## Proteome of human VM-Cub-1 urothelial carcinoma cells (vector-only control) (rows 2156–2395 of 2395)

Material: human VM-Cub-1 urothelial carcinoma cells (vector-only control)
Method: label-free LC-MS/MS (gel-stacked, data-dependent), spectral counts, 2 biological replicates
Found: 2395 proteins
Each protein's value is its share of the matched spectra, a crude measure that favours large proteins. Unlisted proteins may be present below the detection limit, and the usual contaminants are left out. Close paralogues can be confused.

| gene | protein id | description | amount (ppm) | found in |
| --- | --- | --- | --- | --- |
| MRPL13 | Q9BYD1 | Large ribosomal subunit protein uL13m | 91 | 2/2 |
| TMEM165 | Q9HC07 | Putative divalent cation/proton antiporter TMEM165 | 91 | 2/2 |
| UBE2M | P61081 | NEDD8-conjugating enzyme Ubc12 | 91 | 2/2 |
| NIPSNAP3A | Q9UFN0 | Protein NipSnap homolog 3A | 91 | 2/2 |
| NEU1 | Q99519 | Sialidase-1 | 91 | 2/2 |
| GUSB | P08236 | Beta-glucuronidase | 91 | 2/2 |
| ANKRD17 | O75179 | Ankyrin repeat domain-containing protein 17 | 91 | 2/2 |
| RPL14 | P50914 | Large ribosomal subunit protein eL14 | 91 | 2/2 |
| VAMP7 | P51809 | Vesicle-associated membrane protein 7 | 91 | 2/2 |
| NAGLU | P54802 | Alpha-N-acetylglucosaminidase | 91 | 2/2 |
| SLTM | Q9NWH9 | SAFB-like transcription modulator | 91 | 2/2 |
| COTL1 | Q14019 | Coactosin-like protein | 91 | 2/2 |
| CISD2 | Q8N5K1 | CDGSH iron-sulfur domain-containing protein 2 | 91 | 2/2 |
| SELENOI | Q9C0D9 | Ethanolaminephosphotransferase 1 | 91 | 2/2 |
| RANBP6 | O60518 | Ran-binding protein 6 | 91 | 2/2 |
| IMPA1 | P29218 | Inositol monophosphatase 1 | 91 | 2/2 |
| XPNPEP1 | Q9NQW7 | Xaa-Pro aminopeptidase 1 | 91 | 2/2 |
| MRPL14 | Q6P1L8 | Large ribosomal subunit protein uL14m | 91 | 2/2 |
| ADISSP | Q9GZN8 | Adipose-secreted signaling protein | 91 | 2/2 |
| LGMN | Q99538 | Legumain | 91 | 2/2 |
| YIPF4 | Q9BSR8 | Protein YIPF4 | 91 | 2/2 |
| RALGAPB | Q86X10 | Ral GTPase-activating protein subunit beta | 91 | 2/2 |
| MRPL16 | Q9NX20 | Large ribosomal subunit protein uL16m | 91 | 2/2 |
| NUDT19 | A8MXV4 | Acyl-coenzyme A diphosphatase NUDT19 | 91 | 2/2 |
| NDUFA5 | Q16718 | NADH dehydrogenase [ubiquinone] 1 alpha subcomplex subunit 5 | 91 | 2/2 |
| SUMF1 | Q8NBK3 | Formylglycine-generating enzyme | 90 | 2/2 |
| TELO2 | Q9Y4R8 | Telomere length regulation protein TEL2 homolog | 90 | 2/2 |
| SLC38A5 | Q8WUX1 | Sodium-coupled neutral amino acid transporter 5 | 90 | 2/2 |
| TMCO1 | Q9UM00 | Calcium load-activated calcium channel | 90 | 2/2 |
| EPDR1 | Q9UM22 | Mammalian ependymin-related protein 1 | 90 | 2/2 |
| ELOVL1 | Q9BW60 | Very long chain fatty acid elongase 1 | 90 | 2/2 |
| ABCF1 | Q8NE71 | ATP-binding cassette sub-family F member 1 | 90 | 2/2 |
| TNFAIP2 | Q03169 | Tumor necrosis factor alpha-induced protein 2 | 90 | 2/2 |
| L1RE1 | Q9UN81 | LINE-1 retrotransposable element ORF1 protein | 90 | 2/2 |
| GPKOW | Q92917 | G-patch domain and KOW motifs-containing protein | 90 | 2/2 |
| HIGD1A | Q9Y241 | HIG1 domain family member 1A, mitochondrial | 90 | 2/2 |
| BRD8 | Q9H0E9 | Bromodomain-containing protein 8 | 90 | 2/2 |
| RPL26 | P61254 | Large ribosomal subunit protein uL24 | 90 | 2/2 |
| IGFBP7 | Q16270 | Insulin-like growth factor-binding protein 7 | 90 | 2/2 |
| NEDD8 | Q15843 | Ubiquitin-like protein NEDD8 | 90 | 2/2 |
| SNRPB2 | P08579 | U2 small nuclear ribonucleoprotein B'' | 90 | 2/2 |
| NCDN | Q9UBB6 | Neurochondrin | 90 | 2/2 |
| STX4 | Q12846 | Syntaxin-4 | 90 | 2/2 |
| UBE2D2 | P62837 | Ubiquitin-conjugating enzyme E2 D2 | 90 | 2/2 |
| AFDN | P55196 | Afadin | 90 | 2/2 |
| CCNL1 | Q9UK58 | Cyclin-L1 | 90 | 2/2 |
| TMEM223 | A0PJW6 | Transmembrane protein 223 | 90 | 2/2 |
| CTSA | P10619 | Lysosomal protective protein | 90 | 2/2 |
| NLRP2 | Q9NX02 | NACHT, LRR and PYD domains-containing protein 2 | 90 | 2/2 |
| TOR1B | O14657 | Torsin-1B | 90 | 2/2 |
| ZC3H18 | Q86VM9 | Zinc finger CCCH domain-containing protein 18 | 90 | 2/2 |
| CLGN | O14967 | Calmegin | 90 | 2/2 |
| LIG3 | P49916 | DNA ligase 3 | 90 | 2/2 |
| JMJD6 | Q6NYC1 | Bifunctional arginine demethylase and lysyl-hydroxylase JMJD6 | 90 | 2/2 |
| TRIM14 | Q14142 | Tripartite motif-containing protein 14 | 90 | 2/2 |
| TRIOBP | Q9H2D6 | TRIO and F-actin-binding protein | 90 | 2/2 |
| DNAAF5 | Q86Y56 | Dynein axonemal assembly factor 5 | 90 | 2/2 |
| EPHB4 | P54760 | Ephrin type-B receptor 4 | 90 | 2/2 |
| NOP53 | Q9NZM5 | Ribosome biogenesis protein NOP53 | 90 | 2/2 |
| SFSWAP | Q12872 | Splicing factor, suppressor of white-apricot homolog | 90 | 2/2 |
| CYBA | P13498 | Cytochrome b-245 light chain | 90 | 2/2 |
| PPP2R5A | Q15172 | Serine/threonine-protein phosphatase 2A 56 kDa regulatory subunit alpha isoform | 90 | 2/2 |
| BROX | Q5VW32 | BRO1 domain-containing protein BROX | 90 | 2/2 |
| SLC39A14 | Q15043 | Metal cation symporter ZIP14 | 90 | 2/2 |
| ZDHHC13 | Q8IUH4 | Palmitoyltransferase ZDHHC13 | 90 | 2/2 |
| GPS1 | Q13098 | COP9 signalosome complex subunit 1 | 90 | 2/2 |
| COA7 | Q96BR5 | Cytochrome c oxidase assembly factor 7 | 90 | 2/2 |
| TMEM63B | Q5T3F8 | Mechanosensitive cation channel TMEM63B | 90 | 2/2 |
| DDX49 | Q9Y6V7 | Probable ATP-dependent RNA helicase DDX49 | 90 | 2/2 |
| CUL2 | Q13617 | Cullin-2 | 90 | 2/2 |
| POLR2G | P62487 | DNA-directed RNA polymerase II subunit RPB7 | 90 | 2/2 |
| TMEM160 | Q9NX00 | Transmembrane protein 160 | 90 | 2/2 |
| MPZL1 | O95297 | Myelin protein zero-like protein 1 | 90 | 2/2 |
| RAB38 | P57729 | Ras-related protein Rab-38 | 90 | 2/2 |
| ZBTB7A | O95365 | Zinc finger and BTB domain-containing protein 7A | 90 | 2/2 |
| MRPL10 | Q7Z7H8 | Large ribosomal subunit protein uL10m | 90 | 2/2 |
| PDCD10 | Q9BUL8 | Programmed cell death protein 10 | 90 | 2/2 |
| CDKN2AIP | Q9NXV6 | CDKN2A-interacting protein | 90 | 2/2 |
| IDI1 | Q13907 | Isopentenyl-diphosphate Delta-isomerase 1 | 90 | 2/2 |
| DLG5 | Q8TDM6 | Disks large homolog 5 | 90 | 2/2 |
| CST3 | P01034 | Cystatin-C | 90 | 2/2 |
| PIEZO1 | Q92508 | Piezo-type mechanosensitive ion channel component 1 | 90 | 2/2 |
| SETD3 | Q86TU7 | Actin-histidine N-methyltransferase | 90 | 2/2 |
| GOLM1 | Q8NBJ4 | Golgi membrane protein 1 | 90 | 2/2 |
| RXRA | P19793 | Retinoic acid receptor RXR-alpha | 90 | 2/2 |
| RNF169 | Q8NCN4 | E3 ubiquitin-protein ligase RNF169 | 90 | 2/2 |
| SLC35A4 | L0R6Q1 | SLC35A4 upstream open reading frame protein | 90 | 2/2 |
| RNF149 | Q8NC42 | E3 ubiquitin-protein ligase RNF149 | 90 | 2/2 |
| PIGK | Q92643 | GPI-anchor transamidase | 90 | 2/2 |
| LRBA | P50851 | Lipopolysaccharide-responsive and beige-like anchor protein | 90 | 2/2 |
| NOSIP | Q9Y314 | Nitric oxide synthase-interacting protein | 90 | 2/2 |
| ATP6AP1 | Q15904 | V-type proton ATPase subunit S1 | 90 | 2/2 |
| CDK5RAP1 | Q96SZ6 | Mitochondrial tRNA methylthiotransferase CDK5RAP1 | 90 | 2/2 |
| UBXN1 | Q04323 | UBX domain-containing protein 1 | 90 | 2/2 |
| MRPL45 | Q9BRJ2 | Large ribosomal subunit protein mL45 | 90 | 2/2 |
| NIT1 | Q86X76 | Deaminated glutathione amidase | 90 | 2/2 |
| ORC2 | Q13416 | Origin recognition complex subunit 2 | 90 | 2/2 |
| GMPPB | Q9Y5P6 | Mannose-1-phosphate guanylyltransferase catalytic subunit beta | 90 | 2/2 |
| MRPL3 | P09001 | Large ribosomal subunit protein uL3m | 90 | 2/2 |
| VAT1 | Q99536 | Synaptic vesicle membrane protein VAT-1 homolog | 90 | 2/2 |
| TRMT61A | Q96FX7 | tRNA (adenine(58)-N(1))-methyltransferase catalytic subunit TRMT61A | 90 | 2/2 |
| HSPA13 | P48723 | Heat shock 70 kDa protein 13 | 90 | 2/2 |
| MEPCE | Q7L2J0 | 7SK snRNA methylphosphate capping enzyme | 90 | 2/2 |
| FUCA2 | Q9BTY2 | Plasma alpha-L-fucosidase | 90 | 2/2 |
| NIPBL | Q6KC79 | Nipped-B-like protein | 90 | 2/2 |
| UGP2 | Q16851 | UTP--glucose-1-phosphate uridylyltransferase | 90 | 2/2 |
| CARM1 | Q86X55 | Histone-arginine methyltransferase CARM1 | 90 | 2/2 |
| SMN1 | Q16637 | Survival motor neuron protein | 90 | 2/2 |
| HIP1R | O75146 | Huntingtin-interacting protein 1-related protein | 90 | 2/2 |
| ITPRID2 | P28290 | Protein ITPRID2 | 90 | 2/2 |
| TBC1D4 | O60343 | TBC1 domain family member 4 | 90 | 2/2 |
| IBA57 | Q5T440 | Iron-sulfur cluster assembly factor IBA57, mitochondrial | 90 | 2/2 |
| LENG8 | Q96PV6 | Leukocyte receptor cluster member 8 | 90 | 2/2 |
| CRAT | P43155 | Carnitine O-acetyltransferase | 90 | 2/2 |
| EHMT1 | Q9H9B1 | Histone-lysine N-methyltransferase EHMT1 | 90 | 2/2 |
| WDR33 | Q9C0J8 | pre-mRNA 3' end processing protein WDR33 | 90 | 2/2 |
| SDF4 | Q9BRK5 | 45 kDa calcium-binding protein | 90 | 2/2 |
| ATP6AP2 | O75787 | Renin receptor | 90 | 2/2 |
| PI4KA | P42356 | Phosphatidylinositol 4-kinase alpha | 90 | 2/2 |
| RBM27 | Q9P2N5 | RNA-binding protein 27 | 90 | 2/2 |
| RPL17 | P18621 | Large ribosomal subunit protein uL22 | 90 | 2/2 |
| AGFG1 | P52594 | Arf-GAP domain and FG repeat-containing protein 1 | 90 | 2/2 |
| ALG5 | Q9Y673 | Dolichyl-phosphate beta-glucosyltransferase | 90 | 2/2 |
| TMEM87A | Q8NBN3 | Transmembrane protein 87A | 90 | 2/2 |
| CTSZ | Q9UBR2 | Cathepsin Z | 90 | 2/2 |
| KIF2C | Q99661 | Kinesin-like protein KIF2C | 90 | 2/2 |
| GATB | O75879 | Glutamyl-tRNA(Gln) amidotransferase subunit B, mitochondrial | 90 | 2/2 |
| HIBCH | Q6NVY1 | 3-hydroxyisobutyryl-CoA hydrolase, mitochondrial | 90 | 2/2 |
| ERGIC2 | Q96RQ1 | Endoplasmic reticulum-Golgi intermediate compartment protein 2 | 90 | 2/2 |
| LSR | Q86X29 | Lipolysis-stimulated lipoprotein receptor | 90 | 2/2 |
| PLBD1 | Q6P4A8 | Phospholipase B-like 1 | 90 | 2/2 |
| GNAQ | P50148 | Guanine nucleotide-binding protein G(q) subunit alpha | 90 | 2/2 |
| MVD | P53602 | Diphosphomevalonate decarboxylase | 90 | 2/2 |
| FAF1 | Q9UNN5 | FAS-associated factor 1 | 90 | 2/2 |
| GNA11 | P29992 | Guanine nucleotide-binding protein subunit alpha-11 | 90 | 2/2 |
| OGFOD1 | Q8N543 | Prolyl 3-hydroxylase OGFOD1 | 90 | 2/2 |
| OXSM | Q9NWU1 | 3-oxoacyl-[acyl-carrier-protein] synthase, mitochondrial | 90 | 2/2 |
| GGCT | O75223 | Gamma-glutamylcyclotransferase | 90 | 2/2 |
| UBE2V2 | Q15819 | Ubiquitin-conjugating enzyme E2 variant 2 | 90 | 2/2 |
| RDH13 | Q8NBN7 | Retinol dehydrogenase 13 | 90 | 2/2 |
| PPP1R7 | Q15435 | Protein phosphatase 1 regulatory subunit 7 | 90 | 2/2 |
| RBM42 | Q9BTD8 | RNA-binding protein 42 | 90 | 2/2 |
| PPIH | O43447 | Peptidyl-prolyl cis-trans isomerase H | 90 | 2/2 |
| ANKFY1 | Q9P2R3 | Rabankyrin-5 | 90 | 2/2 |
| DYNC1I2 | Q13409 | Cytoplasmic dynein 1 intermediate chain 2 | 90 | 2/2 |
| FNDC3A | Q9Y2H6 | Fibronectin type-III domain-containing protein 3A | 90 | 2/2 |
| TRIM33 | Q9UPN9 | E3 ubiquitin-protein ligase TRIM33 | 90 | 2/2 |
| STX18 | Q9P2W9 | Syntaxin-18 | 90 | 2/2 |
| RRP8 | O43159 | Ribosomal RNA-processing protein 8 | 90 | 2/2 |
| NIFK | Q9BYG3 | MKI67 FHA domain-interacting nucleolar phosphoprotein | 90 | 2/2 |
| TRIP10 | Q15642 | Cdc42-interacting protein 4 | 90 | 2/2 |
| ZNF207 | O43670 | BUB3-interacting and GLEBS motif-containing protein ZNF207 | 90 | 2/2 |
| HARS2 | P49590 | Histidine--tRNA ligase, mitochondrial | 90 | 2/2 |
| MED1 | Q15648 | Mediator of RNA polymerase II transcription subunit 1 | 90 | 2/2 |
| STRN | O43815 | Striatin | 90 | 2/2 |
| PRPF38A | Q8NAV1 | Pre-mRNA-splicing factor 38A | 90 | 2/2 |
| WDR77 | Q9BQA1 | Methylosome protein WDR77 | 90 | 2/2 |
| TMEM245 | Q9H330 | Transmembrane protein 245 | 90 | 2/2 |
| RPS26 | P62854 | Small ribosomal subunit protein eS26 | 90 | 2/2 |
| SDF2L1 | Q9HCN8 | Stromal cell-derived factor 2-like protein 1 | 90 | 2/2 |
| SLC29A1 | Q99808 | Equilibrative nucleoside transporter 1 | 90 | 2/2 |
| ARPC5 | O15511 | Actin-related protein 2/3 complex subunit 5 | 90 | 2/2 |
| CRKL | P46109 | Crk-like protein | 90 | 2/2 |
| SUZ12 | Q15022 | Polycomb protein SUZ12 | 90 | 2/2 |
| GGCX | P38435 | Vitamin K-dependent gamma-carboxylase | 90 | 2/2 |
| PDCD11 | Q14690 | Protein RRP5 homolog | 90 | 2/2 |
| STK26 | Q9P289 | Serine/threonine-protein kinase 26 | 90 | 2/2 |
| MAN1A2 | O60476 | Mannosyl-oligosaccharide 1,2-alpha-mannosidase IB | 90 | 2/2 |
| GRK2 | P25098 | Beta-adrenergic receptor kinase 1 | 90 | 2/2 |
| TUBA4A | P68366 | Tubulin alpha-4A chain | 90 | 2/2 |
| TTF2 | Q9UNY4 | Transcription termination factor 2 | 90 | 2/2 |
| ARHGEF1 | Q92888 | Rho guanine nucleotide exchange factor 1 | 90 | 2/2 |
| ADAM17 | P78536 | Disintegrin and metalloproteinase domain-containing protein 17 | 90 | 2/2 |
| STT3B | Q8TCJ2 | Dolichyl-diphosphooligosaccharide--protein glycosyltransferase subunit STT3B | 90 | 2/2 |
| TOX4 | O94842 | TOX high mobility group box family member 4 | 90 | 2/2 |
| MLEC | Q14165 | Malectin | 90 | 2/2 |
| PBK | Q96KB5 | Lymphokine-activated killer T-cell-originated protein kinase | 90 | 2/2 |
| VPS13D | Q5THJ4 | Intermembrane lipid transfer protein VPS13D | 90 | 2/2 |
| CA2 | P00918 | Carbonic anhydrase 2 | 90 | 2/2 |
| MRRF | Q96E11 | Ribosome-recycling factor, mitochondrial | 90 | 2/2 |
| SCARB2 | Q14108 | Lysosome membrane protein 2 | 90 | 2/2 |
| SPECC1 | Q5M775 | Cytospin-B | 90 | 2/2 |
| GDI1 | P31150 | Rab GDP dissociation inhibitor alpha | 90 | 2/2 |
| ORC4 | O43929 | Origin recognition complex subunit 4 | 90 | 2/2 |
| FOXRED1 | Q96CU9 | FAD-dependent oxidoreductase domain-containing protein 1 | 90 | 2/2 |
| CTBP1 | Q13363 | C-terminal-binding protein 1 | 90 | 2/2 |
| CIAO1 | O76071 | Probable cytosolic iron-sulfur protein assembly protein CIAO1 | 90 | 2/2 |
| PHF3 | Q92576 | PHD finger protein 3 | 90 | 2/2 |
| LGALS8 | O00214 | Galectin-8 | 90 | 2/2 |
| PDXK | O00764 | Pyridoxal kinase | 90 | 2/2 |
| PAFAH1B3 | Q15102 | Platelet-activating factor acetylhydrolase IB subunit alpha1 | 90 | 2/2 |
| RPL21 | P46778 | Large ribosomal subunit protein eL21 | 90 | 2/2 |
| EXOSC9 | Q06265 | Exosome complex component RRP45 | 90 | 2/2 |
| PRKAG1 | P54619 | 5'-AMP-activated protein kinase subunit gamma-1 | 90 | 2/2 |
| SRRM1 | Q8IYB3 | Serine/arginine repetitive matrix protein 1 | 90 | 2/2 |
| M6PR | P20645 | Cation-dependent mannose-6-phosphate receptor | 90 | 2/2 |
| POGLUT1 | Q8NBL1 | Protein O-glucosyltransferase 1 | 90 | 2/2 |
| AFG2B | Q9BVQ7 | ATPase family gene 2 protein homolog B | 90 | 2/2 |
| ATP6V1H | Q9UI12 | V-type proton ATPase subunit H | 90 | 2/2 |
| MED12 | Q93074 | Mediator of RNA polymerase II transcription subunit 12 | 90 | 2/2 |
| LAMB2 | P55268 | Laminin subunit beta-2 | 90 | 2/2 |
| FAHD2A | Q96GK7 | Oxaloacetate tautomerase FAHD2A, mitochondrial | 90 | 2/2 |
| LACTB2 | Q53H82 | Endoribonuclease LACTB2 | 90 | 2/2 |
| GNAI1 | P63096 | Guanine nucleotide-binding protein G(i) subunit alpha-1 | 88 | 1/2 |
| PALS1 | Q8N3R9 | Protein PALS1 | 88 | 1/2 |
| ATP6V0A2 | Q9Y487 | V-type proton ATPase 116 kDa subunit a 2 | 88 | 1/2 |
| SLMAP | Q14BN4 | Sarcolemmal membrane-associated protein | 88 | 1/2 |
| NDUFAF6 | Q330K2 | NADH dehydrogenase (ubiquinone) complex I, assembly factor 6 | 88 | 1/2 |
| UFSP2 | Q9NUQ7 | Ufm1-specific protease 2 | 88 | 1/2 |
| RNF20 | Q5VTR2 | E3 ubiquitin-protein ligase BRE1A | 88 | 1/2 |
| ARID2 | Q68CP9 | AT-rich interactive domain-containing protein 2 | 88 | 1/2 |
| ANKRD28 | O15084 | Serine/threonine-protein phosphatase 6 regulatory ankyrin repeat subunit A | 88 | 1/2 |
| RRAS | P10301 | Ras-related protein R-Ras | 88 | 1/2 |
| LCLAT1 | Q6UWP7 | Lysocardiolipin acyltransferase 1 | 88 | 1/2 |
| TSPYL1 | Q9H0U9 | Testis-specific Y-encoded-like protein 1 | 88 | 1/2 |
| SDCBP | O00560 | Syntenin-1 | 88 | 1/2 |
| CORO2A | Q92828 | Coronin-2A | 88 | 1/2 |
| LEMD2 | Q8NC56 | LEM domain-containing protein 2 | 88 | 1/2 |
| UBE2O | Q9C0C9 | (E3-independent) E2 ubiquitin-conjugating enzyme | 88 | 1/2 |
| CD2BP2 | O95400 | CD2 antigen cytoplasmic tail-binding protein 2 | 88 | 1/2 |
| NRAS | P01111 | GTPase NRas | 88 | 1/2 |
| ATP1B1 | P05026 | Sodium/potassium-transporting ATPase subunit beta-1 | 88 | 1/2 |
| YTHDF2 | Q9Y5A9 | YTH domain-containing family protein 2 | 88 | 1/2 |
| HAT1 | O14929 | Histone acetyltransferase type B catalytic subunit | 88 | 1/2 |
| SEC23IP | Q9Y6Y8 | SEC23-interacting protein | 88 | 1/2 |
| STX7 | O15400 | Syntaxin-7 | 88 | 1/2 |
| INTS11 | Q5TA45 | Integrator complex subunit 11 | 88 | 1/2 |
| EXOSC5 | Q9NQT4 | Exosome complex component RRP46 | 88 | 1/2 |
| ROCK2 | O75116 | Rho-associated protein kinase 2 | 88 | 1/2 |
| POLE | Q07864 | DNA polymerase epsilon catalytic subunit A | 88 | 1/2 |
| PSEN1 | P49768 | Presenilin-1 | 88 | 1/2 |
| NFS1 | Q9Y697 | Cysteine desulfurase | 88 | 1/2 |
| SSU72 | Q9NP77 | RNA polymerase II subunit A C-terminal domain phosphatase SSU72 | 88 | 1/2 |
| MAP2K1 | Q02750 | Dual specificity mitogen-activated protein kinase kinase 1 | 88 | 1/2 |
| DCP1A | Q9NPI6 | mRNA-decapping enzyme 1A | 88 | 1/2 |
| SRSF5 | Q13243 | Serine/arginine-rich splicing factor 5 | 88 | 1/2 |
| MFN2 | O95140 | Mitofusin-2 | 88 | 1/2 |
| PPFIA1 | Q13136 | Liprin-alpha-1 | 88 | 1/2 |
| PFAS | O15067 | Phosphoribosylformylglycinamidine synthase | 88 | 1/2 |
| SENP3 | Q9H4L4 | Sentrin-specific protease 3 | 88 | 1/2 |